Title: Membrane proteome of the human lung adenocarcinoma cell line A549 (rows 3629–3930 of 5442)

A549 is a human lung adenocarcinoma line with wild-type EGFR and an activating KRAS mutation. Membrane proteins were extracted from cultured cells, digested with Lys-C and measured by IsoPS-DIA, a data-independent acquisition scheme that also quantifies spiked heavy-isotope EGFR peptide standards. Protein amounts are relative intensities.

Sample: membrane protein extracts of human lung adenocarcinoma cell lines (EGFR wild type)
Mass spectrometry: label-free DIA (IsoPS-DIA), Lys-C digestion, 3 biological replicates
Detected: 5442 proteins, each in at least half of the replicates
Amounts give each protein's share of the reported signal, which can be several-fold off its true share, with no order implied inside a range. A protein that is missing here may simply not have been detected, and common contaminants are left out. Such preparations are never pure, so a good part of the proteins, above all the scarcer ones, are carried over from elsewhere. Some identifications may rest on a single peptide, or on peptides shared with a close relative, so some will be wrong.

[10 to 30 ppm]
ADSS2 Adenylosuccinate synthetase isozyme 2: known location: cytoplasm and mitochondrion
AHCYL1 S-adenosylhomocysteine hydrolase-like protein 1: known location: endoplasmic reticulum and cytoplasm
AIDA Axin interactor, dorsalization-associated protein
AKAP13 A-kinase anchor protein 13: known location: cytoplasm and cytosol
ALDOB Fructose-bisphosphate aldolase B: known location: cytoplasm and cytosol
APTX Aprataxin: known location: nucleus and nucleoplasm
ARFIP1 Arfaptin-1: known location: Golgi
ARHGEF28 Rho guanine nucleotide exchange factor 28: known location: cytoplasm and cell membrane
ATP2B3 Plasma membrane calcium-transporting ATPase 3: known location: cell membrane and presynaptic cell membrane
BAZ1B Tyrosine-protein kinase BAZ1B: known location: nucleus
BCL2L12 Bcl-2-like protein 12
BLOC1S1 Biogenesis of lysosome-related organelles complex 1 subunit 1: known location: mitochondrion and cytoplasm
CARM1 Histone-arginine methyltransferase CARM1: known location: nucleus and cytoplasm
CCDC80 Coiled-coil domain-containing protein 80: known location: secreted and extracellular space
CDH3 Cadherin-3: known location: cell membrane
CENPF Centromere protein F: known location: cytoplasm and perinuclear region
CEP128 Centrosomal protein of 128 kDa: known location: cytoplasm and cytoskeleton
CHMP1A Charged multivesicular body protein 1a: known location: cytoplasm and endosome membrane
CHMP2A Charged multivesicular body protein 2a: known location: late endosome membrane and nucleus
CMPK1 UMP-CMP kinase: known location: nucleus and cytoplasm
CNOT10 CCR4-NOT transcription complex subunit 10: known location: cytoplasm and nucleus
COG1 Conserved oligomeric Golgi complex subunit 1: known location: Golgi
COPS3 COP9 signalosome complex subunit 3: known location: cytoplasm and nucleus
CORO1B Coronin-1B: known location: cytoplasm and cytoskeleton
CTBP2 C-terminal-binding protein 2: known location: nucleus and synapse
CTDSPL CTD small phosphatase-like protein: known location: nucleus
DCTN3 Dynactin subunit 3: known location: cytoplasm and cytoskeleton
DNAJC9 DnaJ homolog subfamily C member 9: known location: nucleus and cytoplasm
DNMBP Dynamin-binding protein: known location: cytoplasm and Golgi
DNTTIP2 Deoxynucleotidyltransferase terminal-interacting protein 2: known location: nucleus and nucleolus
DOCK11 Dedicator of cytokinesis protein 11
DOLPP1 Dolichyldiphosphatase 1: known location: endoplasmic reticulum
DPY30 Protein dpy-30 homolog: known location: nucleus and Golgi
ECT2 Protein ECT2: known location: nucleus and cytoplasm
EDEM3 ER degradation-enhancing alpha-mannosidase-like protein 3: known location: endoplasmic reticulum
EIF2B1 Translation initiation factor eIF2B subunit alpha: known location: cytoplasm and cytosol
EIF2B3 Translation initiation factor eIF2B subunit gamma: known location: cytoplasm and cytosol
ERCC3 General transcription and DNA repair factor IIH helicase/translocase subunit XPB: known location: nucleus
FRMD3 FERM domain-containing protein 3: known location: membrane
FUBP3 Far upstream element-binding protein 3: known location: nucleus
FURIN Furin: known location: Golgi and cell membrane
GATM Glycine amidinotransferase, mitochondrial: known location: mitochondrion and cytoplasm
GLE1 mRNA export factor GLE1: known location: nucleus and cytoplasm
GRAMD4 GRAM domain-containing protein 4: known location: mitochondrion and endoplasmic reticulum
GUF1 Translation factor GUF1, mitochondrial: known location: mitochondrion
HGS Hepatocyte growth factor-regulated tyrosine kinase substrate: known location: cytoplasm and early endosome membrane
HS1BP3 HCLS1-binding protein 3
IL1RAP Interleukin-1 receptor accessory protein: known location: cell membrane and secreted
INSIG2 Insulin-induced gene 2 protein: known location: endoplasmic reticulum
KLC1 Kinesin light chain 1: known location: cell projection and growth cone
KPNA3 Importin subunit alpha-4: known location: cytoplasm and nucleus
LARP4 La-related protein 4: known location: cytoplasm and stress granule
LEMD3 Inner nuclear membrane protein Man1: known location: nucleus
LPP Lipoma-preferred partner: known location: nucleus and cytoplasm
MACO1 Macoilin: known location: nucleus and cell projection
MACROD1 ADP-ribose glycohydrolase MACROD1: known location: nucleus
MACROH2A2 Core histone macro-H2A.2: known location: nucleus and chromosome
MMS19 MMS19 nucleotide excision repair protein homolog: known location: nucleus and cytoplasm
MSLN Mesothelin: known location: cell membrane and Golgi
MUC5B Mucin-5B: known location: secreted
NANS N-acetylneuraminate-9-phosphate synthase
NARS2 Asparaginyl-tRNA synthetase: known location: mitochondrion
NCAPG Condensin complex subunit 3: known location: nucleus and cytoplasm
NPTXR Neuronal pentraxin receptor: known location: membrane
NT5DC2 5'-nucleotidase domain-containing protein 2: known location: cytoplasm
NT5DC3 5'-nucleotidase domain-containing protein 3
OVCA2 Esterase OVCA2
P3H2 Prolyl 3-hydroxylase 2: known location: endoplasmic reticulum and sarcoplasmic reticulum
P3H3 Prolyl 3-hydroxylase 3: known location: endoplasmic reticulum
PARD3 Partitioning defective 3 homolog: known location: cytoplasm and endomembrane system
PATL1 Protein PAT1 homolog 1: known location: cytoplasm and p-body
PCDHA4 Protocadherin alpha-4: known location: cell membrane
PCM1 Pericentriolar material 1 protein: known location: cytoplasm and cytoskeleton
PDK3 [Pyruvate dehydrogenase (acetyl-transferring)] kinase isozyme 3, mitochondrial: known location: mitochondrion
PGAM2/PGAM1 Phosphoglycerate mutase 2
PIN4 Peptidyl-prolyl cis-trans isomerase NIMA-interacting 4: known location: nucleus and nucleolus
PLCD1 1-phosphatidylinositol 4,5-bisphosphate phosphodiesterase delta-1
POP7 Ribonuclease P protein subunit p20: known location: nucleus and nucleolus
PORCN Protein-serine O-palmitoleoyltransferase porcupine: known location: endoplasmic reticulum
PPP2CA Serine/threonine-protein phosphatase 2A catalytic subunit alpha isoform: known location: cytoplasm and nucleus
PPP5C Serine/threonine-protein phosphatase 5: known location: nucleus and cytoplasm
PRMT3 Protein arginine N-methyltransferase 3: known location: cytoplasm and cytosol
PRRG1 Transmembrane gamma-carboxyglutamic acid protein 1: known location: membrane
PSEN2 Presenilin-2: known location: endoplasmic reticulum and Golgi
PSIP1 PC4 and SFRS1-interacting protein: known location: nucleus
PSME2 Proteasome activator complex subunit 2
PSMF1 Proteasome inhibitor PI31 subunit: known location: cytoplasm and endoplasmic reticulum
PSPC1 Paraspeckle component 1: known location: nucleus and nucleolus
PURA Transcriptional activator protein Pur-alpha: known location: nucleus
PWP1 Periodic tryptophan protein 1 homolog: known location: nucleus and nucleolus
RAD23A UV excision repair protein RAD23 homolog A: known location: nucleus
RBKS Ribokinase: known location: cytoplasm and nucleus
RBM8A RNA-binding protein 8A: known location: nucleus and cytoplasm
RECK Reversion-inducing cysteine-rich protein with Kazal motifs: known location: cell membrane
RFC5 Replication factor C subunit 5: known location: nucleus
RTN4R Reticulon-4 receptor: known location: cell membrane and membrane raft
SCAF1 Splicing factor, arginine/serine-rich 19: known location: nucleus
SCN9A Sodium channel protein type 9 subunit alpha: known location: cell membrane and cell projection
SDK2 Protein sidekick-2: known location: cell membrane and synapse
SEC24D Protein transport protein Sec24D: known location: cytoplasmic vesicle and copii-coated vesicle membrane
SERPINI1 Neuroserpin: known location: secreted and cytoplasmic vesicle
SLC10A7 Sodium/bile acid cotransporter 7: known location: cell membrane and endoplasmic reticulum
SMARCB1 SWI/SNF-related matrix-associated actin-dependent regulator of chromatin subfamily B member 1: known location: nucleus
SMO Protein smoothened: known location: cell membrane and cell projection
SNX1 Sorting nexin-1: known location: endosome membrane and Golgi
SNX2 Sorting nexin-2: known location: early endosome membrane and cell projection
SPAST Spastin: known location: membrane and endoplasmic reticulum
SPG11 Spatacsin: known location: cytoplasm and cytosol
SRGAP1 SLIT-ROBO Rho GTPase-activating protein 1
ST6GAL1 Beta-galactoside alpha-2,6-sialyltransferase 1: known location: Golgi and secreted
ST6GALNAC3 Alpha-N-acetylgalactosaminide alpha-2,6-sialyltransferase 3: known location: Golgi
STK26 Serine/threonine-protein kinase 26: known location: cytoplasm and Golgi
STMN1 Stathmin: known location: cytoplasm and cytoskeleton
TARBP1 tRNA (guanosine(18)-2'-O)-methyltransferase TARBP1
TBK1 Serine/threonine-protein kinase TBK1: known location: cytoplasm
TIMP2 Metalloproteinase inhibitor 2: known location: secreted
TLE1 Transducin-like enhancer protein 1: known location: nucleus
TLR1 Toll-like receptor 1: known location: cell membrane and cytoplasmic vesicle
TMEM106A Transmembrane protein 106A: known location: cell membrane
TMEM184A Transmembrane protein 184A: known location: cell membrane and cytoplasm
TMEM38B Trimeric intracellular cation channel type B: known location: endoplasmic reticulum
TPX2 Targeting protein for Xklp2: known location: nucleus and cytoplasm
TRAPPC8 Trafficking protein particle complex subunit 8: known location: Golgi
TRIM5 Tripartite motif-containing protein 5: known location: cytoplasm and nucleus
UBA3 NEDD8-activating enzyme E1 catalytic subunit
UBQLN4 Ubiquilin-4: known location: nucleus and cytoplasm
ULBP1 UL16-binding protein 1: known location: cell membrane and endoplasmic reticulum
URB2 Unhealthy ribosome biogenesis protein 2 homolog: known location: nucleus and nucleolus
UTP4 U3 small nucleolar RNA-associated protein 4 homolog: known location: nucleus and nucleolus
VARS2 Valine--tRNA ligase, mitochondrial: known location: mitochondrion
VPS51 Vacuolar protein sorting-associated protein 51 homolog: known location: Golgi and recycling endosome
WARS1 Tryptophan--tRNA ligase, cytoplasmic: known location: cytoplasm
WASHC2A WASH complex subunit 2A: known location: early endosome membrane and cell membrane
ZC3H13 Zinc finger CCCH domain-containing protein 13: known location: nucleus and nucleoplasm
ZDHHC18 Palmitoyltransferase ZDHHC18: known location: Golgi

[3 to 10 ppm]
ABCG1 ATP-binding cassette sub-family G member 1: known location: endoplasmic reticulum and Golgi
ABTB3 Ankyrin repeat- and BTB/POZ domain-containing protein 3: known location: membrane
ACVR2A Activin receptor type-2A: known location: cell membrane
ADGRA3 Adhesion G protein-coupled receptor A3: known location: membrane
ANAPC4 Anaphase-promoting complex subunit 4: known location: nucleus
AREG Amphiregulin: known location: membrane
ASL Argininosuccinate lyase
ATP12A Potassium-transporting ATPase alpha chain 2: known location: apical cell membrane
ATXN2L Ataxin-2-like protein: known location: membrane and cytoplasm
BACE2 Beta-secretase 2: known location: cell membrane and Golgi
C17orf99 Protein IL-40: known location: secreted
C1S Complement C1s subcomponent: known location: secreted and cell surface
CALD1 Caldesmon: known location: cytoplasm and cytoskeleton
CAVIN2 Caveolae-associated protein 2: known location: cytoplasm and cytosol
CBX5 Chromobox protein homolog 5: known location: nucleus and chromosome
CCDC126 Coiled-coil domain-containing protein 126: known location: secreted
CERK Ceramide kinase: known location: cytoplasm and cell membrane
CHDH Choline dehydrogenase, mitochondrial: known location: mitochondrion
CHMP5 Charged multivesicular body protein 5: known location: cytoplasm and cytosol
CLASP1 CLIP-associating protein 1: known location: cytoplasm and cytoskeleton
CLASP2 CLIP-associating protein 2: known location: cytoplasm and cytoskeleton
CLIP1 CAP-Gly domain-containing linker protein 1: known location: cytoplasm and cytoskeleton
CLUH Clustered mitochondria protein homolog: known location: cytoplasm and cytoplasmic granule
CNDP2 Cytosolic non-specific dipeptidase: known location: cytoplasm
CNN2 Calponin-2
COA6 Cytochrome c oxidase assembly factor 6 homolog: known location: mitochondrion
COX6A1 Cytochrome c oxidase subunit 6A1, mitochondrial: known location: mitochondrion
COX6B1 Cytochrome c oxidase subunit 6B1: known location: mitochondrion
CPSF2 Cleavage and polyadenylation specificity factor subunit 2: known location: nucleus
CRIP2 Cysteine-rich protein 2
CTR9 RNA polymerase-associated protein CTR9 homolog: known location: nucleus
DCUN1D1 DCN1-like protein 1: known location: nucleus and cytoplasm
DCUN1D5 DCN1-like protein 5: known location: nucleus and cytoplasm
DDX51 ATP-dependent RNA helicase DDX51: known location: nucleus and nucleolus
DENND10 DENN domain-containing protein 10: known location: late endosome
DIP2A Disco-interacting protein 2 homolog A: known location: cell membrane and mitochondrion
EHBP1 EH domain-binding protein 1: known location: cytoplasm and membrane
ELOVL1 Very long chain fatty acid elongase 1: known location: endoplasmic reticulum
EPHB3 Ephrin type-B receptor 3: known location: cell membrane and cell projection
ERLN Endoregulin: known location: endoplasmic reticulum
ETNK1 Ethanolamine kinase 1: known location: cytoplasm
EXOC1 Exocyst complex component 1: known location: midbody and midbody ring
EXOC8 Exocyst complex component 8: known location: cytoplasm and perinuclear region
EXOSC8 Exosome complex component RRP43: known location: cytoplasm and nucleus
FANCI Fanconi anemia group I protein: known location: nucleus and cytoplasm
FASTKD3 FAST kinase domain-containing protein 3, mitochondrial: known location: mitochondrion
FKBP15 FK506-binding protein 15: known location: cytoplasm and cell projection
G3BP1 Ras GTPase-activating protein-binding protein 1: known location: cytoplasm and cytosol
GCNT2 N-acetyllactosaminide beta-1,6-N-acetylglucosaminyl-transferase: known location: Golgi
GLYR1 Cytokine-like nuclear factor N-PAC: known location: nucleus and chromosome
GMPPB Mannose-1-phosphate guanylyltransferase catalytic subunit beta: known location: cytoplasm
GPHN Gephyrin: known location: postsynaptic cell membrane and cell membrane
GRK6 G protein-coupled receptor kinase 6: known location: membrane
GSDME Gasdermin-E: known location: cell membrane and cytoplasm
GTF3C3 General transcription factor 3C polypeptide 3: known location: nucleus
H3-4 Histone H3.1t: known location: nucleus and chromosome
H6PD GDH/6PGL endoplasmic bifunctional protein: known location: endoplasmic reticulum
HEBP1 Heme-binding protein 1: known location: cytoplasm
HNRNPDL Heterogeneous nuclear ribonucleoprotein D-like: known location: nucleus and cytoplasm
IFITM10 Interferon-induced transmembrane protein 10: known location: cell membrane
IMPA2 Inositol monophosphatase 2: known location: cytoplasm
JAG1 Protein jagged-1: known location: membrane and cell membrane
LARP1 La-related protein 1: known location: cytoplasm and cytoplasmic granule
LARP4B La-related protein 4B: known location: cytoplasm and cytosol
LMTK2 Serine/threonine-protein kinase LMTK2: known location: membrane
LRRFIP1 Leucine-rich repeat flightless-interacting protein 1: known location: nucleus and cytoplasm
LSR Lipolysis-stimulated lipoprotein receptor: known location: cell membrane and cell junction
ME3 NADP-dependent malic enzyme, mitochondrial: known location: mitochondrion
MED15 Mediator of RNA polymerase II transcription subunit 15: known location: cytoplasm and nucleus
MTPN Myotrophin: known location: cytoplasm and nucleus
NAGA Alpha-N-acetylgalactosaminidase: known location: lysosome
NCOA5 Nuclear receptor coactivator 5: known location: nucleus
NDUFA13 NADH dehydrogenase [ubiquinone] 1 alpha subcomplex subunit 13: known location: mitochondrion and nucleus
NFKB2 Nuclear factor NF-kappa-B p100 subunit: known location: nucleus and cytoplasm
NOL9 Polynucleotide 5'-hydroxyl-kinase NOL9: known location: nucleus and nucleolus
NOSIP Nitric oxide synthase-interacting protein: known location: cytoplasm and nucleus
NSFL1C NSFL1 cofactor p47: known location: nucleus and Golgi
NUP88 Nuclear pore complex protein Nup88: known location: nucleus and nuclear pore complex
OGFR Opioid growth factor receptor: known location: cytoplasm and nucleus
OSBPL1A Oxysterol-binding protein-related protein 1: known location: late endosome
OSBPL3 Oxysterol-binding protein-related protein 3: known location: endoplasmic reticulum and cytoplasm
OXCT1 Succinyl-CoA:3-ketoacid coenzyme A transferase 1, mitochondrial: known location: mitochondrion
OXNAD1 Oxidoreductase NAD-binding domain-containing protein 1
PAK2 Serine/threonine-protein kinase PAK 2: known location: cytoplasm and nucleus
PALS1 Protein PALS1: known location: Golgi and cell membrane
PCED1B PC-esterase domain-containing protein 1B
PDCD4 Programmed cell death protein 4: known location: nucleus and cytoplasm
PDXK Pyridoxal kinase: known location: cytoplasm and cytosol
PHLDA1 Pleckstrin homology-like domain family A member 1: known location: cytoplasm and cytoplasmic vesicle
PI4K2B Phosphatidylinositol 4-kinase type 2-beta: known location: cytoplasm and cytosol
PIGL N-acetylglucosaminyl-phosphatidylinositol de-N-acetylase: known location: endoplasmic reticulum
PIK3C3 Phosphatidylinositol 3-kinase catalytic subunit type 3: known location: midbody and late endosome
PKN1 Serine/threonine-protein kinase N1: known location: cytoplasm and nucleus
PKP4 Plakophilin-4: known location: cell junction and desmosome
PLEKHF2 Pleckstrin homology domain-containing family F member 2: known location: early endosome membrane and endoplasmic reticulum
PLIN2 Perilipin-2: known location: membrane and lipid droplet
PMVK Phosphomevalonate kinase: known location: cytoplasm and cytosol
PNPLA2 Patatin-like phospholipase domain-containing protein 2: known location: lipid droplet and cell membrane
PPCS Phosphopantothenate--cysteine ligase
PPP1R10 Serine/threonine-protein phosphatase 1 regulatory subunit 10: known location: nucleus and chromosome
PRKAR2A cAMP-dependent protein kinase type II-alpha regulatory subunit: known location: cytoplasm and cell membrane
PRKCD Protein kinase C delta type: known location: cytoplasm and perinuclear region
PRODH Proline dehydrogenase 1, mitochondrial: known location: mitochondrion
PRRC1 Protein PRRC1: known location: Golgi and cytoplasm
PSMD10 26S proteasome non-ATPase regulatory subunit 10: known location: cytoplasm and nucleus
PTGES Prostaglandin E synthase: known location: membrane and cytoplasm
PTGR3 Prostaglandin reductase 3: known location: peroxisome
PYROXD1 Pyridine nucleotide-disulfide oxidoreductase domain-containing protein 1: known location: nucleus and cytoplasm
QRICH1 Transcriptional regulator QRICH1: known location: nucleus and cytoplasm
RAB15 Ras-related protein Rab-15: known location: cell membrane
RAB20 Ras-related protein Rab-20: known location: Golgi and cytoplasmic vesicle
RAB25 Ras-related protein Rab-25: known location: cell membrane and cytoplasmic vesicle
RAD17 Cell cycle checkpoint protein RAD17: known location: nucleus and chromosome
RALY RNA-binding protein Raly: known location: nucleus
RAPGEF6 Rap guanine nucleotide exchange factor 6: known location: cytoplasm and cell membrane
RBM17 Splicing factor 45: known location: nucleus
RBM39 RNA-binding protein 39: known location: nucleus
RECQL5 ATP-dependent DNA helicase Q5: known location: nucleus and nucleoplasm
RFC1 Replication factor C subunit 1: known location: nucleus
RNFT2 E3 ubiquitin-protein ligase RNFT2: known location: membrane
RPLP1 Large ribosomal subunit protein P1
S100A16 Protein S100-A16: known location: nucleus and nucleolus
SAR1B Small COPII coat GTPase SAR1B: known location: endoplasmic reticulum and Golgi
SC5D Lathosterol oxidase: known location: endoplasmic reticulum
SCARA3 Scavenger receptor class A member 3: known location: endoplasmic reticulum and Golgi
SCFD2 Sec1 family domain-containing protein 2
SCYL2 SCY1-like protein 2: known location: cytoplasmic vesicle and clathrin-coated vesicle
SDC4 Syndecan-4: known location: membrane and secreted
SEC23B Protein transport protein Sec23B: known location: cytoplasmic vesicle and copii-coated vesicle membrane
SENP3 Sentrin-specific protease 3: known location: nucleus and nucleolus
SERPINB5 Serpin B5: known location: secreted and extracellular space
SLC23A1 Solute carrier family 23 member 1: known location: cell membrane
SLC44A2 Choline transporter-like protein 2: known location: cell membrane and mitochondrion
SLITRK6 SLIT and NTRK-like protein 6: known location: cell membrane
SMAD2 Mothers against decapentaplegic homolog 2: known location: cytoplasm and nucleus
SMARCE1 SWI/SNF-related matrix-associated actin-dependent regulator of chromatin subfamily E member 1: known location: nucleus
SNRPB2 U2 small nuclear ribonucleoprotein B'': known location: nucleus
SNX33 Sorting nexin-33: known location: cytoplasm and cytosol
SREK1 Splicing regulatory glutamine/lysine-rich protein 1: known location: nucleus
SRRM1 Serine/arginine repetitive matrix protein 1: known location: nucleus
ST6GAL2 Beta-galactoside alpha-2,6-sialyltransferase 2: known location: Golgi
ST6GALNAC2 Alpha-N-acetylgalactosaminide alpha-2,6-sialyltransferase 2: known location: Golgi
SUMO1 Small ubiquitin-related modifier 1: known location: nucleus and cytoplasm
SYAP1 Synapse-associated protein 1: known location: cytoplasm and perinuclear region
TCOF1 Treacle protein: known location: nucleus and nucleolus
TKFC Triokinase/FMN cyclase
TMEM156 Transmembrane protein 156: known location: membrane
TMEM250 Transmembrane protein 250: known location: membrane and nucleus
TMEM63A Mechanosensitive cation channel TMEM63A: known location: lysosome and early endosome membrane
TNFAIP1/KCTD13/KCTD10 BTB/POZ domain-containing adapter for CUL3-mediated RhoA degradation protein 2: known location: cytoplasm and nucleus
TRIO Triple functional domain protein: known location: cytoplasm and cell projection
TRUB2 Pseudouridylate synthase TRUB2, mitochondrial: known location: mitochondrion
TTYH3 Protein tweety homolog 3: known location: cell membrane
TUBB2A/TUBB2B Tubulin beta-2A chain: known location: cytoplasm and cytoskeleton
TUBGCP2 Gamma-tubulin complex component 2: known location: cytoplasm and cytoskeleton
TXNDC12 Thioredoxin domain-containing protein 12: known location: endoplasmic reticulum
UBE2E1/UBE2E3/UBE2E2 Ubiquitin-conjugating enzyme E2 E1: known location: nucleus
USP30 Ubiquitin carboxyl-terminal hydrolase 30: known location: mitochondrion
UTP3 Something about silencing protein 10: known location: nucleus and nucleolus
VCPIP1 Deubiquitinating protein VCPIP1: known location: nucleus and cytoplasm
VPS11 Vacuolar protein sorting-associated protein 11 homolog: known location: endosome and late endosome membrane
VPS26B Vacuolar protein sorting-associated protein 26B: known location: cytoplasm and membrane
WBP2 WW domain-binding protein 2: known location: cytoplasm and nucleus
WDFY1 WD repeat and FYVE domain-containing protein 1: known location: early endosome
WDR33 pre-mRNA 3' end processing protein WDR33: known location: nucleus
XPOT Exportin-T: known location: nucleus and cytoplasm
ZC3HC1 Zinc finger C3HC-type protein 1: known location: nucleus